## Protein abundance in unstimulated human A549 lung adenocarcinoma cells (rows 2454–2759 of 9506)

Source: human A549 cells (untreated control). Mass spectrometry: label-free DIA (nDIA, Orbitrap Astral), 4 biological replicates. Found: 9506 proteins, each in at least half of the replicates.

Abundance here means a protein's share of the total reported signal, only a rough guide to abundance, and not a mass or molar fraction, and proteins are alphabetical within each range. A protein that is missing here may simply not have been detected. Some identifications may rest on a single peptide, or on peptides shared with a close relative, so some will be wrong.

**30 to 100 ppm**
gene	protein_id	description
AACS	Q86V21	Acetoacetyl-CoA synthetase
ABCC4	O15439	ATP-binding cassette sub-family C member 4
ABCF3	Q9NUQ8	ATP-binding cassette sub-family F member 3
ACSL4	O60488	Long-chain-fatty-acid--CoA ligase 4
ACY1	Q03154	Aminoacylase-1
ADA	P00813	Adenosine deaminase
AFG2A	Q8NB90	ATPase family gene 2 protein homolog A
AGL	P35573	Glycogen debranching enzyme
AHCTF1	Q8WYP5	Protein ELYS
AIFM2	Q9BRQ8	Ferroptosis suppressor protein 1
AKT1S1	Q96B36	Proline-rich AKT1 substrate 1
ALDH16A1	Q8IZ83	Aldehyde dehydrogenase family 16 member A1
ALDH5A1	P51649	Succinate-semialdehyde dehydrogenase, mitochondrial
ALG8	Q9BVK2	Dolichyl pyrophosphate Glc1Man9GlcNAc2 alpha-1,3-glucosyltransferase
ANAPC7	Q9UJX3	Anaphase-promoting complex subunit 7
ANKFY1	Q9P2R3	Rabankyrin-5
AP1S1	P61966	AP-1 complex subunit sigma-1A
APOL2	Q9BQE5	Apolipoprotein L2
APPL1	Q9UKG1	DCC-interacting protein 13-alpha
ARFGAP2	Q8N6H7	ADP-ribosylation factor GTPase-activating protein 2
ARL6IP4	Q66PJ3	ADP-ribosylation factor-like protein 6-interacting protein 4
ARMC1	Q9NVT9	Armadillo repeat-containing protein 1
ATF1	P18846	Cyclic AMP-dependent transcription factor ATF-1
ATP6AP1	Q15904	V-type proton ATPase subunit S1
ATP6V1F	Q16864	V-type proton ATPase subunit F
ATP6V1H	Q9UI12	V-type proton ATPase subunit H
ATP7A	Q04656	Copper-transporting ATPase 1
AURKAIP1	Q9NWT8	Small ribosomal subunit protein mS38
B2M	P61769	Beta-2-microglobulin
B4GALT1	P15291	Beta-1,4-galactosyltransferase 1
BAIAP2	Q9UQB8	BAR/IMD domain-containing adapter protein 2
BAIAP2L1	Q9UHR4	BAR/IMD domain-containing adapter protein 2-like 1
BCAM	P50895	Basal cell adhesion molecule
BCAT2	O15382	Branched-chain-amino-acid aminotransferase, mitochondrial
BCL2L1	Q07817	Bcl-2-like protein 1
BIRC6	Q9NR09	Dual E2 ubiquitin-conjugating enzyme/E3 ubiquitin-protein ligase BIRC6
BLOC1S2	Q6QNY1	Biogenesis of lysosome-related organelles complex 1 subunit 2
C19orf53	Q9UNZ5	Leydig cell tumor 10 kDa protein homolog
CADM1	Q9BY67	Cell adhesion molecule 1
CASK	O14936	Peripheral plasma membrane protein CASK
CASP6	P55212	Caspase-6
CAVIN2	O95810	Caveolae-associated protein 2
CCDC137	Q6PK04	Coiled-coil domain-containing protein 137
CCDC22	O60826	Coiled-coil domain-containing protein 22
CCDC25	Q86WR0	Coiled-coil domain-containing protein 25
CCDC86	Q9H6F5	Coiled-coil domain-containing protein 86
CD99L2	Q8TCZ2	CD99 antigen-like protein 2
CDC23	Q9UJX2	Cell division cycle protein 23 homolog
CDK11B	P21127	Cyclin-dependent kinase 11B
CHCHD2	Q9Y6H1	Coiled-coil-helix-coiled-coil-helix domain-containing protein 2
CHMP1B	Q7LBR1	Charged multivesicular body protein 1b
CHMP2A	O43633	Charged multivesicular body protein 2a
CHMP6	Q96FZ7	Charged multivesicular body protein 6
CHUK	O15111	Inhibitor of nuclear factor kappa-B kinase subunit alpha
CIAO1	O76071	Probable cytosolic iron-sulfur protein assembly protein CIAO1
CNOT10	Q9H9A5	CCR4-NOT transcription complex subunit 10
CNOT3	O75175	CCR4-NOT transcription complex subunit 3
COX6A1	P12074	Cytochrome c oxidase subunit 6A1, mitochondrial
CPD	O75976	Carboxypeptidase D
CSNK1D	P48730	Casein kinase I isoform delta
CTSL	P07711	Procathepsin L
CWC22	Q9HCG8	Pre-mRNA-splicing factor CWC22 homolog
CYB5R1	Q9UHQ9	NADH-cytochrome b5 reductase 1
CYP51A1	Q16850	Lanosterol 14-alpha demethylase
DAG1	Q14118	Dystroglycan 1
DCTN3	O75935	Dynactin subunit 3
DDX10	Q13206	Probable ATP-dependent RNA helicase DDX10
DDX24	Q9GZR7	ATP-dependent RNA helicase DDX24
DDX41	Q9UJV9	Probable ATP-dependent RNA helicase DDX41
DDX49	Q9Y6V7	Probable ATP-dependent RNA helicase DDX49
DECR2	Q9NUI1	Peroxisomal 2,4-dienoyl-CoA reductase [(3E)-enoyl-CoA-producing]
DENND10P1	Q6NSW5	Putative DENN domain-containing protein 10 B
DESI1	Q6ICB0	Desumoylating isopeptidase 1
DHX37	Q8IY37	Probable ATP-dependent RNA helicase DHX37
DNAJB12	Q9NXW2	DnaJ homolog subfamily B member 12
DNAJC10	Q8IXB1	DnaJ homolog subfamily C member 10
DNAJC11	Q9NVH1	DnaJ homolog subfamily C member 11
DNAJC19	Q96DA6	Mitochondrial import inner membrane translocase subunit TIM14
DNAJC3	Q13217	DnaJ homolog subfamily C member 3
DNM1	Q05193	Dynamin-1
DUSP23	Q9BVJ7	Dual specificity protein phosphatase 23
EARS2	Q5JPH6	Nondiscriminating glutamyl-tRNA synthetase EARS2, mitochondrial
EEA1	Q15075	Early endosome antigen 1
EHD2	Q9NZN4	EH domain-containing protein 2
EIF2B2	P49770	Translation initiation factor eIF2B subunit beta
EIPR1	Q53HC9	EARP and GARP complex-interacting protein 1
ELMOD2	Q8IZ81	ELMO domain-containing protein 2
EMC3	Q9P0I2	ER membrane protein complex subunit 3
EMC7	Q9NPA0	Endoplasmic reticulum membrane protein complex subunit 7
ENSA	O43768	Alpha-endosulfine
EPN3	Q9H201	Epsin-3
ERC1	Q8IUD2	ELKS/Rab6-interacting/CAST family member 1
ERCC6L	Q2NKX8	DNA excision repair protein ERCC-6-like
ERMP1	Q7Z2K6	Endoplasmic reticulum metallopeptidase 1
ESF1	Q9H501	ESF1 homolog
EXOSC4	Q9NPD3	Exosome complex component RRP41
EXOSC8	Q96B26	Exosome complex component RRP43
FAF1	Q9UNN5	FAS-associated factor 1
FAM89A	Q96GI7	Protein FAM89A
FBXO22	Q8NEZ5	F-box only protein 22
FHL1	Q13642	Four and a half LIM domains protein 1
FHL2	Q14192	Four and a half LIM domains protein 2
FLAD1	Q8NFF5	FAD synthase
GALNT1	Q10472	Polypeptide N-acetylgalactosaminyltransferase 1
GEMIN4	P57678	Gem-associated protein 4
GHITM	Q9H3K2	Growth hormone-inducible transmembrane protein
GIGYF2	Q6Y7W6	GRB10-interacting GYF protein 2
GIT1	Q9Y2X7	ARF GTPase-activating protein GIT1
GLA	P06280	Alpha-galactosidase A
GLTP	Q9NZD2	Glycolipid transfer protein
GLYR1	Q49A26	Cytokine-like nuclear factor N-PAC
GMPPA	Q96IJ6	Mannose-1-phosphate guanylyltransferase regulatory subunit alpha
GNB1	P62873	Guanine nucleotide-binding protein G(I)/G(S)/G(T) subunit beta-1
GNE	Q9Y223	Bifunctional UDP-N-acetylglucosamine 2-epimerase/N-acetylmannosamine kinase
GNG5	P63218	Guanine nucleotide-binding protein G(I)/G(S)/G(O) subunit gamma-5
GPKOW	Q92917	G-patch domain and KOW motifs-containing protein
GTF2F1	P35269	General transcription factor IIF subunit 1
GTF3C3	Q9Y5Q9	General transcription factor 3C polypeptide 3
GTF3C5	Q9Y5Q8	General transcription factor 3C polypeptide 5
GYG1	P46976	Glycogenin-1
HEATR3	Q7Z4Q2	HEAT repeat-containing protein 3
HEBP2	Q9Y5Z4	Heme-binding protein 2
HECTD1	Q9ULT8	E3 ubiquitin-protein ligase HECTD1
HEXA	P06865	Beta-hexosaminidase subunit alpha
HNRNPH2	P55795	Heterogeneous nuclear ribonucleoprotein H2
HTRA2	O43464	Serine protease HTRA2, mitochondrial
IDH3G	P51553	Isocitrate dehydrogenase [NAD] subunit gamma, mitochondrial
IGF2BP2	Q9Y6M1	Insulin-like growth factor 2 mRNA-binding protein 2
IRF2BPL	Q9H1B7	Probable E3 ubiquitin-protein ligase IRF2BPL
KPNA1	P52294	Importin subunit alpha-5
KPNA4	O00629	Importin subunit alpha-3
LEMD3	Q9Y2U8	Inner nuclear membrane protein Man1
LEO1	Q8WVC0	RNA polymerase-associated protein LEO1
LIN7A	O14910	Protein lin-7 homolog A
LIN7B	Q9HAP6	Protein lin-7 homolog B
LIPA	P38571	Lysosomal acid lipase/cholesteryl ester hydrolase
LLPH	Q9BRT6	Protein LLP homolog
LRRC57	Q8N9N7	Leucine-rich repeat-containing protein 57
LSS	P48449	Lanosterol synthase
MAPK10	P53779	Mitogen-activated protein kinase 10
MAPK3	P27361	Mitogen-activated protein kinase 3
MBNL1	Q9NR56	Muscleblind-like protein 1
MCMBP	Q9BTE3	Mini-chromosome maintenance complex-binding protein
MCU	Q8NE86	Calcium uniporter protein, mitochondrial
MDN1	Q9NU22	Midasin
MEAK7	Q6P9B6	MTOR-associated protein MEAK7
METTL13	Q8N6R0	eEF1A lysine and N-terminal methyltransferase
METTL16	Q86W50	RNA N(6)-adenosine-methyltransferase METTL16
MGST2	Q99735	Microsomal glutathione S-transferase 2
MID1	O15344	E3 ubiquitin-protein ligase Midline-1
MOB3B	Q86TA1	MOB kinase activator 3B
MON2	Q7Z3U7	Protein MON2 homolog
MORF4L2	Q15014	Mortality factor 4-like protein 2
MPG	P29372	DNA-3-methyladenine glycosylase
MPHOSPH10	O00566	U3 small nucleolar ribonucleoprotein protein MPP10
MRPL13	Q9BYD1	Large ribosomal subunit protein uL13m
MRPL54	Q6P161	Large ribosomal subunit protein mL54
MRPL57	Q9BQC6	Large ribosomal subunit protein mL63
MRPS25	P82663	Small ribosomal subunit protein mS25
MRPS9	P82933	Small ribosomal subunit protein uS9m
MTA3	Q9BTC8	Metastasis-associated protein MTA3
MTOR	P42345	Serine/threonine-protein kinase mTOR
NADK2	Q4G0N4	NAD kinase 2, mitochondrial
NBN	O60934	Nibrin
NDC1	Q9BTX1	Nucleoporin NDC1
NDRG1	Q92597	Protein NDRG1
NDUFA12	Q9UI09	NADH dehydrogenase [ubiquinone] 1 alpha subcomplex subunit 12
NDUFAF3	Q9BU61	NADH dehydrogenase [ubiquinone] 1 alpha subcomplex assembly factor 3
NDUFB1	O75438	NADH dehydrogenase [ubiquinone] 1 beta subcomplex subunit 1
NDUFB8	O95169	NADH dehydrogenase [ubiquinone] 1 beta subcomplex subunit 8, mitochondrial
NDUFS6	O75380	NADH dehydrogenase [ubiquinone] iron-sulfur protein 6, mitochondrial
NDUFS7	O75251	NADH dehydrogenase [ubiquinone] iron-sulfur protein 7, mitochondrial
NECTIN2	Q92692	Nectin-2
NHLRC2	Q8NBF2	NHL repeat-containing protein 2
NIPSNAP3A	Q9UFN0	Protein NipSnap homolog 3A
NKRF	O15226	NF-kappa-B-repressing factor
NLRP2	Q9NX02	NACHT, LRR and PYD domains-containing protein 2
NMD3	Q96D46	60S ribosomal export protein NMD3
NRCAM	Q92823	Neuronal cell adhesion molecule
NSA2	O95478	Ribosome biogenesis protein NSA2 homolog
NSUN5	Q96P11	28S rRNA (cytosine-C(5))-methyltransferase
NTMT1	Q9BV86	N-terminal Xaa-Pro-Lys N-methyltransferase 1
NUB1	Q9Y5A7	NEDD8 ultimate buster 1
NUMB	P49757	Protein numb homolog
NUP54	Q7Z3B4	Nucleoporin p54
NXF1	Q9UBU9	Nuclear RNA export factor 1
ORC4	O43929	Origin recognition complex subunit 4
OSTC	Q9NRP0	Oligosaccharyltransferase complex subunit OSTC
OSTF1	Q92882	Osteoclast-stimulating factor 1
OTUD6B	Q8N6M0	Deubiquitinase OTUD6B
P4HA2	O15460	Prolyl 4-hydroxylase subunit alpha-2
PAAF1	Q9BRP4	Proteasomal ATPase-associated factor 1
PAF1	Q8N7H5	RNA polymerase II-associated factor 1 homolog
PAK1IP1	Q9NWT1	p21-activated protein kinase-interacting protein 1
PAXX	Q9BUH6	Protein PAXX
PDXDC1	Q6P996	Pyridoxal-dependent decarboxylase domain-containing protein 1
PELO	Q9BRX2	Protein pelota homolog
PGM2L1	Q6PCE3	Glucose 1,6-bisphosphate synthase
PGM3	O95394	Phosphoacetylglucosamine mutase
PHF6	Q8IWS0	PHD finger protein 6
PIH1D1	Q9NWS0	PIH1 domain-containing protein 1
PITPNA	Q00169	Phosphatidylinositol transfer protein alpha isoform
PKP3	Q9Y446	Plakophilin-3
PLCB3	Q01970	1-phosphatidylinositol 4,5-bisphosphate phosphodiesterase beta-3
PLOD1	Q02809	Procollagen-lysine,2-oxoglutarate 5-dioxygenase 1
POF1B	Q8WVV4	Protein POF1B
POLD3	Q15054	DNA polymerase delta subunit 3
POLE4	Q9NR33	DNA polymerase epsilon subunit 4
POLR1D	P0DPB6	DNA-directed RNA polymerases I and III subunit RPAC2
POLR1E	Q9GZS1	DNA-directed RNA polymerase I subunit RPA49
POLR1G	O15446	DNA-directed RNA polymerase I subunit RPA34
POLR2J	P52435	DNA-directed RNA polymerase II subunit RPB11-a
POLRMT	O00411	DNA-directed RNA polymerase, mitochondrial
POTEJ	P0CG39	POTE ankyrin domain family member J
PPHLN1	Q8NEY8	Periphilin-1
PPIL1	Q9Y3C6	Peptidyl-prolyl cis-trans isomerase-like 1
PREP	P48147	Prolyl endopeptidase
PRKCB	P05771	Protein kinase C beta type
PSME4	Q14997	Proteasome activator complex subunit 4
PTBP3	O95758	Polypyrimidine tract-binding protein 3
PTPN12	Q05209	Tyrosine-protein phosphatase non-receptor type 12
PTPN6	P29350	Tyrosine-protein phosphatase non-receptor type 6
PTPRF	P10586	Receptor-type tyrosine-protein phosphatase F
PUDP	Q08623	Pseudouridine-5'-phosphatase
PWP1	Q13610	Periodic tryptophan protein 1 homolog
PYCARD	Q9ULZ3	Apoptosis-associated speck-like protein containing a CARD
RAB32	Q13637	Ras-related protein Rab-32
RAB5B	P61020	Ras-related protein Rab-5B
RABGGTA	Q92696	Geranylgeranyl transferase type-2 subunit alpha
RABGGTB	P53611	Geranylgeranyl transferase type-2 subunit beta
RABIF	P47224	Guanine nucleotide exchange factor MSS4
RBM27	Q9P2N5	RNA-binding protein 27
RBM38	Q9H0Z9	RNA-binding protein 38
REXO2	Q9Y3B8	Oligoribonuclease, mitochondrial
RHOT1	Q8IXI2	Mitochondrial Rho GTPase 1
RIDA	P52758	2-iminobutanoate/2-iminopropanoate deaminase
RIF1	Q5UIP0	Telomere-associated protein RIF1
RIOX1	Q9H6W3	Ribosomal oxygenase 1
RIOX2	Q8IUF8	Ribosomal oxygenase 2
RMDN3	Q96TC7	Regulator of microtubule dynamics protein 3
RPA2	P15927	Replication protein A 32 kDa subunit
RPS29	P62273	Small ribosomal subunit protein uS14
RRP7A	Q9Y3A4	Ribosomal RNA-processing protein 7 homolog A
RUFY1	Q96T51	RUN and FYVE domain-containing protein 1
SBNO1	A3KN83	Protein strawberry notch homolog 1
SCLY	Q96I15	Selenocysteine lyase
SCYL2	Q6P3W7	SCY1-like protein 2
SDF4	Q9BRK5	45 kDa calcium-binding protein
SEC16A	O15027	Protein transport protein Sec16A
SEC23B	Q15437	Protein transport protein Sec23B
SEC24B	O95487	Protein transport protein Sec24B
SEC24D	O94855	Protein transport protein Sec24D
SIGMAR1	Q99720	Sigma non-opioid intracellular receptor 1
SLC27A2	O14975	Long-chain fatty acid transport protein 2
SLC27A4	Q6P1M0	Long-chain fatty acid transport protein 4
SLC4A2	P04920	Anion exchange protein 2
SMAD3	P84022	Mothers against decapentaplegic homolog 3
SMAD9	O15198	Mothers against decapentaplegic homolog 9
SMAP	O00193	Small acidic protein
SNAPIN	O95295	SNARE-associated protein Snapin
SNF8	Q96H20	Vacuolar-sorting protein SNF8
SNX12	Q9UMY4	Sorting nexin-12
SNX17	Q15036	Sorting nexin-17
SOAT1	P35610	Sterol O-acyltransferase 1
SORBS3	O60504	Vinexin
SPAG7	O75391	Sperm-associated antigen 7
SRPK1	Q96SB4	SRSF protein kinase 1
STK39	Q9UEW8	STE20/SPS1-related proline-alanine-rich protein kinase
STXBP3	O00186	Syntaxin-binding protein 3
SULT2B1	O00204	Sulfotransferase 2B1
SWAP70	Q9UH65	Switch-associated protein 70
SYMPK	Q92797	Symplekin
SYNJ2BP	P57105	Synaptojanin-2-binding protein
TEX10	Q9NXF1	Testis-expressed protein 10
TGOLN2	O43493	Trans-Golgi network integral membrane protein 2
THOC1	Q96FV9	THO complex subunit 1
TLE1	Q04724	Transducin-like enhancer protein 1
TMEM11	P17152	Transmembrane protein 11, mitochondrial
TOMM6	Q96B49	Mitochondrial import receptor subunit TOM6 homolog
TOMM7	Q9P0U1	Mitochondrial import receptor subunit TOM7 homolog
TP53BP1	Q12888	TP53-binding protein 1
TRIM47	Q96LD4	E3 ubiquitin-protein ligase TRIM47
TRIP10	Q15642	Cdc42-interacting protein 4
TRIP11	Q15643	Thyroid receptor-interacting protein 11
TRMT5	Q32P41	tRNA (guanine(37)-N(1))-methyltransferase
TSC22D1	Q15714	TSC22 domain family protein 1
TSEN34	Q9BSV6	tRNA-splicing endonuclease subunit Sen34
TSPO	P30536	Translocator protein
TUBG1	P23258	Tubulin gamma-1 chain
UBA5	Q9GZZ9	Ubiquitin-like modifier-activating enzyme 5
UBE2E2	Q96LR5	Ubiquitin-conjugating enzyme E2 E2
UBE2T	Q9NPD8	Ubiquitin-conjugating enzyme E2 T
UFC1	Q9Y3C8	Ubiquitin-fold modifier-conjugating enzyme 1
USP11	P51784	Ubiquitin carboxyl-terminal hydrolase 11
USP15	Q9Y4E8	Ubiquitin carboxyl-terminal hydrolase 15
USP3	Q9Y6I4	Ubiquitin carboxyl-terminal hydrolase 3
VAC14	Q08AM6	Protein VAC14 homolog
VPS13C	Q709C8	Intermembrane lipid transfer protein VPS13C
VPS16	Q9H269	Vacuolar protein sorting-associated protein 16 homolog
VPS4A	Q9UN37	Vacuolar protein sorting-associated protein 4A
WASF2	Q9Y6W5	Actin-binding protein WASF2
WDR75	Q8IWA0	WD repeat-containing protein 75
WDR82	Q6UXN9	WD repeat-containing protein 82
ZCCHC8	Q6NZY4	Zinc finger CCHC domain-containing protein 8
ZFR	Q96KR1	Zinc finger RNA-binding protein
ZW10	O43264	Centromere/kinetochore protein zw10 homolog